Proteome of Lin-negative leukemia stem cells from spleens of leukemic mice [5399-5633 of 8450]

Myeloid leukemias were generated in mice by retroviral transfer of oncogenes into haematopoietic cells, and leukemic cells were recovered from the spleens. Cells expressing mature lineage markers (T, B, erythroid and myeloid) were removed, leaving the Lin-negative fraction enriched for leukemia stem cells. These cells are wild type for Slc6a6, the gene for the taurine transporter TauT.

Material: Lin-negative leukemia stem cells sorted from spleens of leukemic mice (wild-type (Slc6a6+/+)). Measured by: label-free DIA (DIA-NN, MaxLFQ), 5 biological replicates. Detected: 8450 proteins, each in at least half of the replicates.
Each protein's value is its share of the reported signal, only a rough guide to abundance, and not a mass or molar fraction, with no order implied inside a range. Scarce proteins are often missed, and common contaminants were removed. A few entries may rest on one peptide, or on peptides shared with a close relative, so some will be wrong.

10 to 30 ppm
{"Gene": "Acbd6", "Protein id": "Q9D061", "Protein": "Acyl-CoA-binding domain-containing protein 6"}
{"Gene": "Adck5", "Protein id": "Q80V03", "Protein": "Uncharacterized aarF domain-containing protein kinase 5"}
{"Gene": "Afg1l", "Protein id": "Q3V384", "Protein": "AFG1-like ATPase"}
{"Gene": "Akap9", "Protein id": "Q70FJ1", "Protein": "A-kinase anchor protein 9"}
{"Gene": "Alg1", "Protein id": "Q921Q3", "Protein": "Chitobiosyldiphosphodolichol beta-mannosyltransferase"}
{"Gene": "Ankib1", "Protein id": "Q6ZPS6", "Protein": "Ankyrin repeat and IBR domain-containing protein 1"}
{"Gene": "Ankrd27", "Protein id": "Q3UMR0", "Protein": "Ankyrin repeat domain-containing protein 27"}
{"Gene": "Ankrd46", "Protein id": "Q8BTZ5", "Protein": "Ankyrin repeat domain-containing protein 46"}
{"Gene": "Ano6", "Protein id": "Q6P9J9", "Protein": "Anoctamin-6"}
{"Gene": "Appbp2", "Protein id": "Q9DAX9", "Protein": "Amyloid protein-binding protein 2"}
{"Gene": "Arel1", "Protein id": "Q8CHG5", "Protein": "Apoptosis-resistant E3 ubiquitin protein ligase 1"}
{"Gene": "Asnsd1", "Protein id": "Q8BFS9", "Protein": "Asparagine synthetase domain-containing protein 1"}
{"Gene": "Atp11c", "Protein id": "Q9QZW0", "Protein": "Phospholipid-transporting ATPase 11C"}
{"Gene": "Atp2b2", "Protein id": "Q9R0K7", "Protein": "Plasma membrane calcium-transporting ATPase 2"}
{"Gene": "Atxn1", "Protein id": "P54254", "Protein": "Ataxin-1"}
{"Gene": "B4galt1", "Protein id": "P15535", "Protein": "Beta-1,4-galactosyltransferase 1"}
{"Gene": "B4galt7", "Protein id": "Q8R087", "Protein": "Beta-1,4-galactosyltransferase 7"}
{"Gene": "Bad", "Protein id": "Q61337", "Protein": "Bcl2-associated agonist of cell death"}
{"Gene": "Banp", "Protein id": "Q8VBU8", "Protein": "Protein BANP"}
{"Gene": "Bckdk", "Protein id": "O55028", "Protein": "Branched-chain alpha-ketoacid dehydrogenase kinase"}
{"Gene": "Bend3", "Protein id": "Q6PAL0", "Protein": "BEN domain-containing protein 3"}
{"Gene": "Bet1l", "Protein id": "O35153", "Protein": "BET1-like protein"}
{"Gene": "Bin1", "Protein id": "O08539", "Protein": "Myc box-dependent-interacting protein 1"}
{"Gene": "Bloc1s4", "Protein id": "Q8VED2", "Protein": "Biogenesis of lysosome-related organelles complex 1 subunit 4"}
{"Gene": "Braf", "Protein id": "P28028", "Protein": "Serine/threonine-protein kinase B-raf"}
{"Gene": "C4b", "Protein id": "P01029", "Protein": "Complement C4-B"}
{"Gene": "Casp4", "Protein id": "P70343", "Protein": "Caspase-4"}
{"Gene": "Ccnd3", "Protein id": "P30282", "Protein": "G1/S-specific cyclin-D3"}
{"Gene": "Cct6b", "Protein id": "Q61390", "Protein": "T-complex protein 1 subunit zeta-2"}
{"Gene": "Cd163", "Protein id": "Q2VLH6", "Protein": "Scavenger receptor cysteine-rich type 1 protein M130"}
{"Gene": "Cd200r1", "Protein id": "Q9ES57", "Protein": "Cell surface glycoprotein CD200 receptor 1"}
{"Gene": "Cdk5rap2", "Protein id": "Q8K389", "Protein": "CDK5 regulatory subunit-associated protein 2"}
{"Gene": "Cdyl", "Protein id": "Q9WTK2", "Protein": "Chromodomain Y-like protein"}
{"Gene": "Cebpe", "Protein id": "Q6PZD9", "Protein": "CCAAT/enhancer-binding protein epsilon"}
{"Gene": "Cep43", "Protein id": "Q66JX5", "Protein": "Centrosomal protein 43"}
{"Gene": "Ciao3", "Protein id": "Q7TMW6", "Protein": "Cytosolic iron-sulfur assembly component 3"}
{"Gene": "Cic", "Protein id": "Q924A2", "Protein": "Protein capicua homolog"}
{"Gene": "Clcn7", "Protein id": "O70496", "Protein": "H(+)/Cl(-) exchange transporter 7"}
{"Gene": "Clspn", "Protein id": "Q80YR7", "Protein": "Claspin"}
{"Gene": "Clu", "Protein id": "Q06890", "Protein": "Clusterin"}
{"Gene": "Cox10", "Protein id": "Q8CFY5", "Protein": "Protoheme IX farnesyltransferase, mitochondrial"}
{"Gene": "Cox18", "Protein id": "Q8VC74", "Protein": "Cytochrome c oxidase assembly protein COX18, mitochondrial"}
{"Gene": "Cox7a2", "Protein id": "P48771", "Protein": "Cytochrome c oxidase subunit 7A2, mitochondrial"}
{"Gene": "Crbn", "Protein id": "Q8C7D2", "Protein": "Protein cereblon"}
{"Gene": "Crtap", "Protein id": "Q9CYD3", "Protein": "Cartilage-associated protein"}
{"Gene": "Cryl1", "Protein id": "Q99KP3", "Protein": "Lambda-crystallin homolog"}
{"Gene": "Ctdnep1", "Protein id": "Q3TP92", "Protein": "CTD nuclear envelope phosphatase 1"}
{"Gene": "Cxcr4", "Protein id": "P70658", "Protein": "C-X-C chemokine receptor type 4"}
{"Gene": "D3Ertd751e", "Protein id": "Q8BGN2", "Protein": "UPF0462 protein C4orf33 homolog"}
{"Gene": "Dennd2d", "Protein id": "Q91VV4", "Protein": "DENN domain-containing protein 2D"}
{"Gene": "Dffb", "Protein id": "O54788", "Protein": "DNA fragmentation factor subunit beta"}
{"Gene": "Dhrs11", "Protein id": "Q3U0B3", "Protein": "Dehydrogenase/reductase SDR family member 11"}
{"Gene": "Dhx58", "Protein id": "Q99J87", "Protein": "ATP-dependent RNA helicase DHX58"}
{"Gene": "Dpp4", "Protein id": "P28843", "Protein": "Dipeptidyl peptidase 4"}
{"Gene": "Dusp23", "Protein id": "Q6NT99", "Protein": "Dual specificity protein phosphatase 23"}
{"Gene": "Ect2", "Protein id": "Q07139", "Protein": "Protein ECT2"}
{"Gene": "Elf4", "Protein id": "Q9Z2U4", "Protein": "ETS-related transcription factor Elf-4"}
{"Gene": "Elmo2", "Protein id": "Q8BHL5", "Protein": "Engulfment and cell motility protein 2"}
{"Gene": "Enox2", "Protein id": "Q8R0Z2", "Protein": "Ecto-NOX disulfide-thiol exchanger 2"}
{"Gene": "Erlec1", "Protein id": "Q8VEH8", "Protein": "Endoplasmic reticulum lectin 1"}
{"Gene": "Esrp2", "Protein id": "Q8K0G8", "Protein": "Epithelial splicing regulatory protein 2"}
{"Gene": "Fam117a", "Protein id": "Q7TNF9", "Protein": "Protein FAM117A"}
{"Gene": "Fam76a", "Protein id": "Q922G2", "Protein": "Protein FAM76A"}
{"Gene": "Fastkd5", "Protein id": "Q7TMV3", "Protein": "FAST kinase domain-containing protein 5, mitochondrial"}
{"Gene": "Fbxo9", "Protein id": "Q8BK06", "Protein": "F-box only protein 9"}
{"Gene": "Fer", "Protein id": "P70451", "Protein": "Tyrosine-protein kinase Fer"}
{"Gene": "Fgd2", "Protein id": "Q8BY35", "Protein": "FYVE, RhoGEF and PH domain-containing protein 2"}
{"Gene": "Fitm2", "Protein id": "P59266", "Protein": "Acyl-coenzyme A diphosphatase FITM2"}
{"Gene": "Flot2", "Protein id": "Q60634", "Protein": "Flotillin-2"}
{"Gene": "Fndc3a", "Protein id": "Q8BX90", "Protein": "Fibronectin type-III domain-containing protein 3A"}
{"Gene": "Foxj3", "Protein id": "Q8BUR3", "Protein": "Forkhead box protein J3"}
{"Gene": "Galc", "Protein id": "P54818", "Protein": "Galactocerebrosidase"}
{"Gene": "Gca", "Protein id": "Q8VC88", "Protein": "Grancalcin"}
{"Gene": "Gemin6", "Protein id": "Q9CX53", "Protein": "Gem-associated protein 6"}
{"Gene": "Gimap4", "Protein id": "Q99JY3", "Protein": "GTPase IMAP family member 4"}
{"Gene": "Gipc1", "Protein id": "Q9Z0G0", "Protein": "PDZ domain-containing protein GIPC1"}
{"Gene": "Gpatch1", "Protein id": "Q9DBM1", "Protein": "G patch domain-containing protein 1"}
{"Gene": "Gys1", "Protein id": "Q9Z1E4", "Protein": "Glycogen [starch] synthase, muscle"}
{"Gene": "H2-T23", "Protein id": "P06339", "Protein": "H-2 class I histocompatibility antigen, D-37 alpha chain"}
{"Gene": "Hectd4", "Protein id": "E9Q2E4", "Protein": "HECT domain E3 ubiquitin protein ligase 4"}
{"Gene": "Hjurp", "Protein id": "Q6PG16", "Protein": "Holliday junction recognition protein"}
{"Gene": "Hmgn3", "Protein id": "Q9DCB1", "Protein": "High mobility group nucleosome-binding domain-containing protein 3"}
{"Gene": "Hps5", "Protein id": "P59438", "Protein": "BLOC-2 complex member HPS5"}
{"Gene": "Hps6", "Protein id": "Q8BLY7", "Protein": "BLOC-2 complex member HPS6"}
{"Gene": "Hsd11b1", "Protein id": "P50172", "Protein": "11-beta-hydroxysteroid dehydrogenase 1"}
{"Gene": "Hsf1", "Protein id": "P38532", "Protein": "Heat shock factor protein 1"}
{"Gene": "Hypk", "Protein id": "Q9CR41", "Protein": "Huntingtin-interacting protein K"}
{"Gene": "Ice2", "Protein id": "Q3UZ18", "Protein": "Little elongation complex subunit 2"}
{"Gene": "Igsf8", "Protein id": "Q8R366", "Protein": "Immunoglobulin superfamily member 8"}
{"Gene": "Il10rb", "Protein id": "Q61190", "Protein": "Interleukin-10 receptor subunit beta"}
{"Gene": "Ino80c", "Protein id": "Q8BHA0", "Protein": "INO80 complex subunit C"}
{"Gene": "Irak1", "Protein id": "Q62406", "Protein": "Interleukin-1 receptor-associated kinase 1"}
{"Gene": "Irgq", "Protein id": "Q8VIM9", "Protein": "Immunity-related GTPase family Q protein"}
{"Gene": "Itm2c", "Protein id": "Q91VK4", "Protein": "Integral membrane protein 2C"}
{"Gene": "Kctd12", "Protein id": "Q6WVG3", "Protein": "BTB/POZ domain-containing protein KCTD12"}
{"Gene": "Kel", "Protein id": "Q9EQF2", "Protein": "Kell blood group glycoprotein homolog"}
{"Gene": "Kif13b", "Protein id": "A0A286YCV9", "Protein": "Kinesin family member 13B"}
{"Gene": "Klf1", "Protein id": "P46099", "Protein": "Krueppel-like factor 1"}
{"Gene": "Klf16", "Protein id": "P58334", "Protein": "Krueppel-like factor 16"}
{"Gene": "Klhl11", "Protein id": "Q8CE33", "Protein": "Kelch-like protein 11"}
{"Gene": "L3mbtl2", "Protein id": "P59178", "Protein": "Lethal(3)malignant brain tumor-like protein 2"}
{"Gene": "Lat", "Protein id": "O54957", "Protein": "Linker for activation of T-cells family member 1"}
{"Gene": "Ldlrap1", "Protein id": "Q8C142", "Protein": "Low density lipoprotein receptor adapter protein 1"}
{"Gene": "Lipt2", "Protein id": "Q9D009", "Protein": "Octanoyl-[acyl-carrier-protein]:protein N-octanoyltransferase LIPT2, mitochondrial"}
{"Gene": "Mcrip2", "Protein id": "Q9CQB2", "Protein": "MAPK regulated corepressor interacting protein 2"}
{"Gene": "Me1", "Protein id": "P06801", "Protein": "NADP-dependent malic enzyme"}
{"Gene": "Med7", "Protein id": "Q9CZB6", "Protein": "Mediator of RNA polymerase II transcription subunit 7"}
{"Gene": "Mettl6", "Protein id": "Q8BVH9", "Protein": "tRNA N(3)-cytidine methyltransferase METTL6"}
{"Gene": "Mms22l", "Protein id": "B1AUR6", "Protein": "Protein MMS22-like"}
{"Gene": "Mospd2", "Protein id": "Q9CWP6", "Protein": "Motile sperm domain-containing protein 2"}
{"Gene": "Mospd3", "Protein id": "Q8BGG6", "Protein": "Motile sperm domain-containing protein 3"}
{"Gene": "Mrfap1", "Protein id": "Q9CQL7", "Protein": "MORF4 family-associated protein 1"}
{"Gene": "Msh3", "Protein id": "P13705", "Protein": "DNA mismatch repair protein Msh3"}
{"Gene": "Mtcl2", "Protein id": "E1U8D0", "Protein": "Microtubule cross-linking factor 2"}
{"Gene": "Mtrf1", "Protein id": "Q8K126", "Protein": "Peptide chain release factor 1, mitochondrial"}
{"Gene": "Mtrf1l", "Protein id": "Q8BJU9", "Protein": "Peptide chain release factor 1-like, mitochondrial"}
{"Gene": "Myc", "Protein id": "P01108", "Protein": "Myc proto-oncogene protein"}
{"Gene": "Nab2", "Protein id": "Q61127", "Protein": "NGFI-A-binding protein 2"}
{"Gene": "Nagk", "Protein id": "Q9QZ08", "Protein": "N-acetyl-D-glucosamine kinase"}
{"Gene": "Ncoa6", "Protein id": "Q9JL19", "Protein": "Nuclear receptor coactivator 6"}
{"Gene": "Nfe2", "Protein id": "Q07279", "Protein": "Transcription factor NF-E2 45 kDa subunit"}
{"Gene": "Nfxl1", "Protein id": "E9Q8I7", "Protein": "Nuclear transcription factor, X-box-binding-like 1"}
{"Gene": "Nkapd1", "Protein id": "E9PUQ3", "Protein": "NKAP domain-containing 1"}
{"Gene": "Nkiras2", "Protein id": "Q9CR56", "Protein": "NF-kappa-B inhibitor-interacting Ras-like protein 2"}
{"Gene": "Nmt2", "Protein id": "O70311", "Protein": "Glycylpeptide N-tetradecanoyltransferase 2"}
{"Gene": "Nudt19", "Protein id": "P11930", "Protein": "Acyl-coenzyme A diphosphatase NUDT19"}
{"Gene": "Nuf2", "Protein id": "Q99P69", "Protein": "Kinetochore protein Nuf2"}
{"Gene": "Osbpl1a", "Protein id": "Q91XL9", "Protein": "Oxysterol-binding protein-related protein 1"}
{"Gene": "P3h1", "Protein id": "Q3V1T4", "Protein": "Prolyl 3-hydroxylase 1"}
{"Gene": "Pdrg1", "Protein id": "P59048", "Protein": "p53 and DNA damage-regulated protein 1"}
{"Gene": "Pgpep1", "Protein id": "Q9ESW8", "Protein": "Pyroglutamyl-peptidase 1"}
{"Gene": "Phrf1", "Protein id": "A6H619", "Protein": "PHD and RING finger domain-containing protein 1"}
{"Gene": "Pi4k2a", "Protein id": "Q2TBE6", "Protein": "Phosphatidylinositol 4-kinase type 2-alpha"}
{"Gene": "Pigq", "Protein id": "Q9QYT7", "Protein": "Phosphatidylinositol N-acetylglucosaminyltransferase subunit Q"}
{"Gene": "Pir", "Protein id": "Q9D711", "Protein": "Pirin"}
{"Gene": "Plekhj1", "Protein id": "Q9D240", "Protein": "Pleckstrin homology domain-containing family J member 1"}
{"Gene": "Plg", "Protein id": "P20918", "Protein": "Plasminogen"}
{"Gene": "Polr2j", "Protein id": "O08740", "Protein": "DNA-directed RNA polymerase II subunit RPB11"}
{"Gene": "Ppp1r2", "Protein id": "Q9DCL8", "Protein": "Protein phosphatase inhibitor 2"}
{"Gene": "Prr14", "Protein id": "Q7TPN9", "Protein": "Proline-rich protein 14"}
{"Gene": "Racgap1", "Protein id": "Q9WVM1", "Protein": "Rac GTPase-activating protein 1"}
{"Gene": "Rad17", "Protein id": "Q6NXW6", "Protein": "Cell cycle checkpoint protein RAD17"}
{"Gene": "Rapgef2", "Protein id": "Q8CHG7", "Protein": "Rap guanine nucleotide exchange factor 2"}
{"Gene": "Rbm15b", "Protein id": "Q6PHZ5", "Protein": "Putative RNA-binding protein 15B"}
{"Gene": "Rbmx2", "Protein id": "Q8R0F5", "Protein": "RNA-binding motif protein, X-linked 2"}
{"Gene": "Rc3h1", "Protein id": "Q4VGL6", "Protein": "Roquin-1"}
{"Gene": "Rcn3", "Protein id": "Q8BH97", "Protein": "Reticulocalbin-3"}
{"Gene": "Repin1", "Protein id": "Q5U4E2", "Protein": "DNA-binding protein REPIN1"}
{"Gene": "Rmi1", "Protein id": "Q9D4G9", "Protein": "RecQ-mediated genome instability protein 1"}
{"Gene": "Rnf25", "Protein id": "Q9QZR0", "Protein": "E3 ubiquitin-protein ligase RNF25"}
{"Gene": "Rnf31", "Protein id": "Q924T7", "Protein": "E3 ubiquitin-protein ligase RNF31"}
{"Gene": "Sap30l", "Protein id": "Q5SQF8", "Protein": "Histone deacetylase complex subunit SAP30L"}
{"Gene": "Sass6", "Protein id": "Q80UK7", "Protein": "Spindle assembly abnormal protein 6 homolog"}
{"Gene": "Scai", "Protein id": "Q8C8N2", "Protein": "Protein SCAI"}
{"Gene": "Secisbp2", "Protein id": "Q3U1C4", "Protein": "Selenocysteine insertion sequence-binding protein 2"}
{"Gene": "Setd6", "Protein id": "Q9CWY3", "Protein": "N-lysine methyltransferase SETD6"}
{"Gene": "Sft2d3", "Protein id": "Q9CSV6", "Protein": "Vesicle transport protein SFT2C"}
{"Gene": "Shprh", "Protein id": "Q7TPQ3", "Protein": "E3 ubiquitin-protein ligase SHPRH"}
{"Gene": "Slc12a6", "Protein id": "Q924N4", "Protein": "Solute carrier family 12 member 6"}
{"Gene": "Slc25a46", "Protein id": "Q9CQS4", "Protein": "Mitochondrial outer membrane protein SLC25A46"}
{"Gene": "Slc39a1", "Protein id": "Q9QZ03", "Protein": "Zinc transporter ZIP1"}
{"Gene": "Slc8a3", "Protein id": "S4R2P9", "Protein": "Sodium/calcium exchanger 3"}
{"Gene": "Slco4a1", "Protein id": "Q8K078", "Protein": "Solute carrier organic anion transporter family member 4A1"}
{"Gene": "Smg5", "Protein id": "Q6ZPY2", "Protein": "Nonsense-mediated mRNA decay factor SMG5"}
{"Gene": "Smg7", "Protein id": "Q5RJH6", "Protein": "Nonsense-mediated mRNA decay factor SMG7"}
{"Gene": "Spns3", "Protein id": "Q9D232", "Protein": "Protein spinster homolog 3"}
{"Gene": "Spryd3", "Protein id": "E9Q9B3", "Protein": "SPRY domain-containing 3"}
{"Gene": "Srgap2", "Protein id": "Q91Z67", "Protein": "SLIT-ROBO Rho GTPase-activating protein 2"}
{"Gene": "Srpk2", "Protein id": "O54781", "Protein": "SRSF protein kinase 2"}
{"Gene": "Ssbp2", "Protein id": "Q9CYZ8", "Protein": "Single-stranded DNA-binding protein 2"}
{"Gene": "Strada", "Protein id": "Q3UUJ4", "Protein": "STE20-related kinase adapter protein alpha"}
{"Gene": "Susd1", "Protein id": "E9Q3H4", "Protein": "Sushi domain-containing 1"}
{"Gene": "Susd2", "Protein id": "Q9DBX3", "Protein": "Sushi domain-containing protein 2"}
{"Gene": "Taf1", "Protein id": "Q80UV9", "Protein": "Transcription initiation factor TFIID subunit 1"}
{"Gene": "Taf4", "Protein id": "E9QAP7", "Protein": "TATA-box-binding protein-associated factor 4"}
{"Gene": "Taf7", "Protein id": "Q9R1C0", "Protein": "Transcription initiation factor TFIID subunit 7"}
{"Gene": "Tango6", "Protein id": "Q8C3S2", "Protein": "Transport and Golgi organization protein 6 homolog"}
{"Gene": "Taok1", "Protein id": "Q5F2E8", "Protein": "Serine/threonine-protein kinase TAO1"}
{"Gene": "Tbc1d10a", "Protein id": "P58802", "Protein": "TBC1 domain family member 10A"}
{"Gene": "Tbc1d24", "Protein id": "Q3UUG6", "Protein": "TBC1 domain family member 24"}
{"Gene": "Tfb2m", "Protein id": "Q3TL26", "Protein": "Dimethyladenosine transferase 2, mitochondrial"}
{"Gene": "Tgm2", "Protein id": "P21981", "Protein": "Protein-glutamine gamma-glutamyltransferase 2"}
{"Gene": "Tmem143", "Protein id": "Q8VD26", "Protein": "Transmembrane protein 143"}
{"Gene": "Tmem208", "Protein id": "Q9CR96", "Protein": "Transmembrane protein 208"}
{"Gene": "Tmem259", "Protein id": "Q8CIV2", "Protein": "Membralin"}
{"Gene": "Tmem41a", "Protein id": "Q9D8U2", "Protein": "Transmembrane protein 41A"}
{"Gene": "Tmem59", "Protein id": "Q9QY73", "Protein": "Transmembrane protein 59"}
{"Gene": "Tmlhe", "Protein id": "Q91ZE0", "Protein": "Trimethyllysine dioxygenase, mitochondrial"}
{"Gene": "Tmub2", "Protein id": "Q3V209", "Protein": "Transmembrane and ubiquitin-like domain-containing protein 2"}
{"Gene": "Tor1b", "Protein id": "Q9ER41", "Protein": "Torsin-1B"}
{"Gene": "Tor2a", "Protein id": "Q8R1J9", "Protein": "Torsin-2A"}
{"Gene": "Tox", "Protein id": "Q66JW3", "Protein": "Thymocyte selection-associated high mobility group box protein TOX"}
{"Gene": "Tpk1", "Protein id": "Q9R0M5", "Protein": "Thiamine pyrophosphokinase 1"}
{"Gene": "Tprn", "Protein id": "A2AI08", "Protein": "Taperin"}
{"Gene": "Trappc10", "Protein id": "Q3TLI0", "Protein": "Trafficking protein particle complex subunit 10"}
{"Gene": "Trappc14", "Protein id": "Q3UTZ3", "Protein": "Trafficking protein particle complex subunit 14"}
{"Gene": "Trappc6b", "Protein id": "Q9D289", "Protein": "Trafficking protein particle complex subunit 6B"}
{"Gene": "Trdmt1", "Protein id": "O55055", "Protein": "tRNA (cytosine(38)-C(5))-methyltransferase"}
{"Gene": "Trex1", "Protein id": "Q91XB0", "Protein": "Three-prime repair exonuclease 1"}
{"Gene": "Tspan31", "Protein id": "Q9CQ88", "Protein": "Tetraspanin-31"}
{"Gene": "Tspyl1", "Protein id": "O88852", "Protein": "Testis-specific Y-encoded-like protein 1"}
{"Gene": "Tti1", "Protein id": "Q91V83", "Protein": "TELO2-interacting protein 1 homolog"}
{"Gene": "Tubgcp6", "Protein id": "G5E8P0", "Protein": "Gamma-tubulin complex component 6"}
{"Gene": "Tusc1", "Protein id": "Q673H1", "Protein": "Tumor suppressor candidate gene 1 protein homolog"}
{"Gene": "Txnip", "Protein id": "Q8BG60", "Protein": "Thioredoxin-interacting protein"}
{"Gene": "Ube2g2", "Protein id": "P60605", "Protein": "Ubiquitin-conjugating enzyme E2 G2"}
{"Gene": "Ube2h", "Protein id": "P62257", "Protein": "Ubiquitin-conjugating enzyme E2 H"}
{"Gene": "Ube2t", "Protein id": "Q9CQ37", "Protein": "Ubiquitin-conjugating enzyme E2 T"}
{"Gene": "Uevld", "Protein id": "Q3U1V6", "Protein": "Ubiquitin-conjugating enzyme E2 variant 3"}
{"Gene": "Usp1", "Protein id": "Q8BJQ2", "Protein": "Ubiquitin carboxyl-terminal hydrolase 1"}
{"Gene": "Usp11", "Protein id": "Q99K46", "Protein": "Ubiquitin carboxyl-terminal hydrolase 11"}
{"Gene": "Usp32", "Protein id": "F8VPZ3", "Protein": "Ubiquitin carboxyl-terminal hydrolase 32"}
{"Gene": "Vcpkmt", "Protein id": "Q8C436", "Protein": "Protein N-lysine methyltransferase METTL21D"}
{"Gene": "Vipas39", "Protein id": "Q8BGQ1", "Protein": "Spermatogenesis-defective protein 39 homolog"}
{"Gene": "Wbp4", "Protein id": "Q61048", "Protein": "WW domain-binding protein 4"}
{"Gene": "Wdr24", "Protein id": "Q8CFJ9", "Protein": "GATOR2 complex protein WDR24"}
{"Gene": "Wrap53", "Protein id": "Q8VC51", "Protein": "Telomerase Cajal body protein 1"}
{"Gene": "Yaf2", "Protein id": "Q99LW6", "Protein": "YY1-associated factor 2"}
{"Gene": "Zbtb2", "Protein id": "Q3V3W4", "Protein": "Zinc finger and BTB domain-containing 2"}
{"Gene": "Zbtb21", "Protein id": "E9Q444", "Protein": "Zinc finger and BTB domain-containing 21"}
{"Gene": "Zbtb7a", "Protein id": "O88939", "Protein": "Zinc finger and BTB domain-containing protein 7A"}
{"Gene": "Zc3h10", "Protein id": "Q8R205", "Protein": "Zinc finger CCCH domain-containing protein 10"}
{"Gene": "Zcchc7", "Protein id": "B1AX39", "Protein": "Zinc finger CCHC domain-containing protein 7"}
{"Gene": "Zdhhc17", "Protein id": "Q80TN5", "Protein": "Palmitoyltransferase ZDHHC17"}
{"Gene": "Zdhhc21", "Protein id": "Q9D270", "Protein": "Palmitoyltransferase ZDHHC21"}
{"Gene": "Zfand5", "Protein id": "O88878", "Protein": "AN1-type zinc finger protein 5"}
{"Gene": "Zfp512b", "Protein id": "B7ZCR6", "Protein": "Zinc finger protein 512B"}
{"Gene": "Zfp871", "Protein id": "G5E905", "Protein": "Zinc finger protein 871"}
{"Gene": "Zfpl1", "Protein id": "Q9DB43", "Protein": "Zinc finger protein-like 1"}
{"Gene": "Zmym5", "Protein id": "Q3U2E2", "Protein": "Zinc finger MYM-type protein 5"}
{"Gene": "Zmynd11", "Protein id": "Q8R5C8", "Protein": "Zinc finger MYND domain-containing protein 11"}
{"Gene": "Znf280d", "Protein id": "Q68FE8", "Protein": "Zinc finger protein 280D"}
{"Gene": "Znf609", "Protein id": "Q8BZ47", "Protein": "Zinc finger protein 609"}
{"Gene": "Znf687", "Protein id": "Q9D2D7", "Protein": "Zinc finger protein 687"}
{"Gene": "Zyg11b", "Protein id": "Q3UFS0", "Protein": "Protein zyg-11 homolog B"}